== Multiple antibiotic resistance protein MarR (marR), Escherichia coli [P27245] ==

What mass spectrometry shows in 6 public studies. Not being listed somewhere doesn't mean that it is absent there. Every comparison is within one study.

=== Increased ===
• uropathogenic Escherichia coli CFT073 cells grown in MOPS glucose minimal medium; fur ryhB double deletion vs wild type, aerobic growth: 4.2-fold (n=3)
• Escherichia coli K-12 MG1655 cells grown in Gutnick minimal medium and nitrogen-starved for 24 h; hfq deletion vs wild type: 1.7-fold (n=3)
• Escherichia coli ATCC 25922 grown to early stationary phase in Mueller-Hinton broth; nitroxoline-resistant mutant M7 vs wild type: 11-fold (n=4)
• Escherichia coli BW25113 cells grown in Mueller Hinton broth, exponential phase; tolC ybjP double deletion vs wild type, exponential phase: 2.2-fold (n=3)
• Escherichia coli BW25113 cells grown in Mueller Hinton broth, stationary phase; tolC ybjP double deletion vs wild type, stationary phase: 1.6-fold (n=3)

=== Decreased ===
• Escherichia coli BW25113 cells grown anaerobically in LB with nitrate; mnmA deletion vs wild type: 1.6-fold (n=3)

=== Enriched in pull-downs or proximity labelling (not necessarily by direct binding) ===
• probe-labelled Escherichia coli K-12 cells, avidin pull-down; probe A-PM-P2 10 µM vs DMSO: quantified only in probe 10 µM (n=4)
• probe-labelled Escherichia coli K-12 cells, avidin pull-down; probe A-PM-P2 50 µM vs DMSO: quantified only in probe 50 µM (n=4)